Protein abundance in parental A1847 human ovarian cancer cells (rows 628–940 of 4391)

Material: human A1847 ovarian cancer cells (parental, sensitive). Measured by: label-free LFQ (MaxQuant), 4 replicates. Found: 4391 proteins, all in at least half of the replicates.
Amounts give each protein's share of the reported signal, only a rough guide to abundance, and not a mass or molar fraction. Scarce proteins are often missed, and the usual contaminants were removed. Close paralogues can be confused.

Rank,Gene,Protein id,Share (ppm)
628,TUBB3,Q13509,270
629,PXN,P49023,270
630,JPT2,Q9H910,270
631,ETFA,P13804,270
632,MAGOH/MAGOHB,P61326,270
633,DDX39B,Q13838,270
634,MCM3,P25205,270
635,RPL31,P62899,270
636,ADSL,P30566,270
637,S100A13,Q99584,270
638,IARS1,P41252,270
639,SNRPA,P09012,270
640,RBM8A,Q9Y5S9,260
641,VPS26A,O75436,260
642,HNRNPA0,Q13151,260
643,RPS23,P62266,260
644,CDH2,P19022,260
645,HSPA4L,O95757,260
646,SNRNP70,P08621,260
647,TGM2,P21980,260
648,THRAP3,Q9Y2W1,260
649,CAV1,Q03135,250
650,PSMD12,O00232,250
651,COX4I1,P13073,250
652,CIAPIN1,Q6FI81,250
653,PRDX4,Q13162,250
654,PIN1,Q13526,250
655,DLAT,P10515,250
656,EIF3J,O75822,250
657,RBBP4,Q09028,250
658,PFN2,P35080,250
659,IGF2BP1,Q9NZI8,250
660,NSF,P46459,250
661,HUWE1,Q7Z6Z7,250
662,TOP1,P11387,250
663,PITPNB,P48739,250
664,PSMB2,P49721,240
665,RTRAF,Q9Y224,240
666,NUDT21,O43809,240
667,EDC4,Q6P2E9,240
668,TPM3,P06753,240
669,ERBIN,Q96RT1,240
670,HMOX2,P30519,240
671,SMARCA5,O60264,240
672,FARSB,Q9NSD9,240
673,ELOB,Q15370,240
674,UGP2,Q16851,240
675,APEH,P13798,240
676,COPE,O14579,240
677,SNU13,P55769,240
678,DNAJC7,Q99615,240
679,AIMP1,Q12904,240
680,NANS,Q9NR45,240
681,RCN1,Q15293,230
682,GTF2I,P78347,230
683,PEA15,Q15121,230
684,PAPSS1,O43252,230
685,SNX2,O60749,230
686,UGGT1,Q9NYU2,230
687,OTUB1,Q96FW1,230
688,ECI1,P42126,230
689,TAX1BP3,O14907,230
690,SMC1A,Q14683,230
691,SF3A3,Q12874,230
692,PFDN2,Q9UHV9,230
693,DNM1L,O00429,230
694,CHD4,Q14839,230
695,HP1BP3,Q5SSJ5,230
696,CALD1,Q05682,230
697,CDC42,P60953,230
698,DKC1,O60832,230
699,ANP32A,P39687,230
700,RPL32,P62910,230
701,SSR4,P51571,230
702,AP2A1,O95782,230
703,TOP2A,P11388,230
704,SF3A1,Q15459,220
705,KARS1,Q15046,220
706,UBE2L3/UBE2L5,P68036,220
707,ARPC1B,O15143,220
708,PSAT1,Q9Y617,220
709,G6PD,P11413,220
710,MVP,Q14764,220
711,CTNND1,O60716,220
712,PLCB4,Q15147,220
713,H1-2,P16403,220
714,TPD52,P55327,220
715,PGM1,P36871,220
716,SQSTM1,Q13501,220
717,WARS1,P23381,220
718,ADSS2,P30520,220
719,RPA2,P15927,220
720,RPL36,Q9Y3U8,220
721,YAP1,P46937,220
722,PCMT1,P22061,220
723,MTA2,O94776,220
724,PFAS,O15067,220
725,RPS15,P62841,220
726,PDAP1,Q13442,220
727,CPSF6,Q16630,220
728,FERMT2,Q96AC1,210
729,API5,Q9BZZ5,210
730,HSD17B4,P51659,210
731,SMC4,Q9NTJ3,210
732,FBL,P22087,210
733,DFFA,O00273,210
734,FAM120A,Q9NZB2,210
735,UMPS,P11172,210
736,USP7,Q93009,210
737,PFDN1,O60925,210
738,SAR1A,Q9NR31,210
739,RALY,Q9UKM9,210
740,NUP155,O75694,210
741,BCCIP,Q9P287,210
742,FAU,P62861,210
743,GBE1,Q04446,210
744,COX5A,P20674,210
745,TIMM44,O43615,210
746,ACTR1A,P61163,210
747,PYGB,P11216,210
748,PSMD5,Q16401,210
749,RANBP2,P49792,210
750,RPL28,P46779,210
751,GLO1,Q04760,200
752,RBM39,Q14498,200
753,CTPS1,P17812,200
754,FN1,P02751,200
755,FLOT1,O75955,200
756,CAP2,P40123,200
757,DYNLL1/DYNLL2,P63167,200
758,FLII,Q13045,200
759,SRSF2,Q01130,200
760,NOP2,P46087,200
761,EDF1,O60869,200
762,TPP2,P29144,200
763,CSPG4,Q6UVK1,200
764,SDHA,P31040,200
765,EPB41L3,Q9Y2J2,200
766,SERPINB6,P35237,200
767,MARCKS,P29966,200
768,IPO4,Q8TEX9,200
769,HNRNPAB,Q99729,200
770,SLIRP,Q9GZT3,200
771,PTPN1,P18031,200
772,CSNK2A1/CSNK2A3,P68400,200
773,CEP170,Q5SW79,200
774,GTF2F1,P35269,200
775,LGALS3,P17931,200
776,STOM,P27105,200
777,DPP3,Q9NY33,200
778,DDOST,P39656,200
779,ACADM,P11310,200
780,HACD3,Q9P035,190
781,UBE2V2,Q15819,190
782,ETFB,P38117,190
783,ACTL6A,O96019,190
784,ACIN1,Q9UKV3,190
785,GNB1,P62873,190
786,UQCRFS1/UQCRFS1P1,P47985,190
787,SKP1,P63208,190
788,UBE2V1,Q13404,190
789,TUBA1C,Q9BQE3,190
790,TBCB,Q99426,190
791,PRRC2C,Q9Y520,190
792,SNRPA1,P09661,190
793,SRPRB,Q9Y5M8,190
794,HCFC1,P51610,190
795,KLC1,Q07866,190
796,SCRIB,Q14160,190
797,PICALM,Q13492,190
798,GSR,P00390,190
799,DLST,P36957,190
800,ELOC,Q15369,190
801,NUP210,Q8TEM1,190
802,UBQLN1,Q9UMX0,190
803,CMPK1,P30085,190
804,SNX1,Q13596,190
805,CSRP1,P21291,190
806,DYNC1I2,Q13409,190
807,DSG2,Q14126,190
808,NUP153,P49790,190
809,GLUD1/GLUD2,P00367,190
810,COPZ1,P61923,190
811,CRK,P46108,190
812,USO1,O60763,180
813,DDX6,P26196,180
814,SEC31A,O94979,180
815,AIFM1,O95831,180
816,MCAM,P43121,180
817,NUDCD1,Q96RS6,180
818,PTMA,P06454,180
819,LAP3,P28838,180
820,EGFR,P00533,180
821,NHERF1,O14745,180
822,CDC5L,Q99459,180
823,TMED9,Q9BVK6,180
824,GFPT1,Q06210,180
825,NAP1L4,Q99733,180
826,BZW2,Q9Y6E2,180
827,NEDD8,Q15843,180
828,TCOF1,Q13428,180
829,TPM2,P07951,180
830,PSMB3,P49720,180
831,ICAM1,P05362,180
832,CTSZ,Q9UBR2,180
833,RPL18A,Q02543,180
834,COTL1,Q14019,180
835,MACF1,Q9UPN3,180
836,ATXN2L,Q8WWM7,180
837,HMGB2,P26583,180
838,USP10,Q14694,180
839,PLAA,Q9Y263,180
840,TIMM13,Q9Y5L4,180
841,STAU1,O95793,170
842,CFL2,Q9Y281,170
843,MDN1,Q9NU22,170
844,PPP1R14B,Q96C90,170
845,DNAJC8,O75937,170
846,GRHPR,Q9UBQ7,170
847,FAF2,Q96CS3,170
848,RTCA,O00442,170
849,MSH2,P43246,170
850,RAB6A,P20340,170
851,MTAP,Q13126,170
852,GSS,P48637,170
853,MRPL12,P52815,170
854,RRM1,P23921,170
855,RHOA,P61586,170
856,ARCN1,P48444,170
857,CORO1B,Q9BR76,170
858,SLC1A5,Q15758,170
859,BANF1,O75531,170
860,APMAP,Q9HDC9,170
861,PSMB7,Q99436,170
862,EIF4B,P23588,170
863,EWSR1,Q01844,170
864,NNMT,P40261,170
865,SF1,Q15637,170
866,NDUFS1,P28331,170
867,RECQL,P46063,170
868,AP1B1,Q10567,170
869,CLINT1,Q14677,170
870,PPP1R12A,O14974,170
871,ARPC5,O15511,170
872,LSM2,Q9Y333,170
873,PTK2,Q05397,170
874,UBE2C,O00762,170
875,TJP2,Q9UDY2,170
876,MRTO4,Q9UKD2,170
877,SRP54,P61011,160
878,CYCS,P99999,160
879,ALDH7A1,P49419,160
880,S100A2,P29034,160
881,EIF3K,Q9UBQ5,160
882,HPRT1,P00492,160
883,BAG6,P46379,160
884,LRRFIP1,Q32MZ4,160
885,NSUN2,Q08J23,160
886,PAK2,Q13177,160
887,GEMIN5,Q8TEQ6,160
888,ANPEP,P15144,160
889,CLTB,P09497,160
890,ATP5PB,P24539,160
891,MPRIP,Q6WCQ1,160
892,SERPINE1,P05121,160
893,TARDBP,Q13148,160
894,COX5B,P10606,160
895,GALK1,P51570,160
896,RBBP7,Q16576,160
897,IPO9,Q96P70,160
898,SNW1,Q13573,160
899,ATXN10,Q9UBB4,160
900,CRYZ,Q08257,160
901,CTSD,P07339,160
902,DDX42,Q86XP3,160
903,SUCLA2,Q9P2R7,160
904,CAPNS1,P04632,160
905,MT-CO2,P00403,160
906,ALDH9A1,P49189,160
907,CARHSP1,Q9Y2V2,160
908,INA,Q16352,160
909,NOMO3/NOMO2/NOMO1,P69849,160
910,CYC1,P08574,150
911,DDX46,Q7L014,150
912,GTF2F2,P13984,150
913,VBP1,P61758,150
914,NAA50,Q9GZZ1,150
915,ATP5F1C,P36542,150
916,PRKAR2A,P13861,150
917,RAI14,Q9P0K7,150
918,GIGYF2,Q6Y7W6,150
919,UBA2,Q9UBT2,150
920,NAA10,P41227,150
921,ABCF2,Q9UG63,150
922,LYPLA1,O75608,150
923,TNKS1BP1,Q9C0C2,150
924,STAT1,P42224,150
925,AP2M1,Q96CW1,150
926,PGAM5,Q96HS1,150
927,NUP214,P35658,150
928,PDLIM7,Q9NR12,150
929,SNX6,Q9UNH7,150
930,IL18,Q14116,150
931,GSTM3,P21266,150
932,AP3B1,O00203,150
933,DDT/DDTL,P30046,150
934,TWF1,Q12792,150
935,CNDP2,Q96KP4,150
936,COPS2,P61201,150
937,ZC3HAV1,Q7Z2W4,150
938,PTPN11,Q06124,150
939,DRG1,Q9Y295,150
940,PPAT,Q06203,150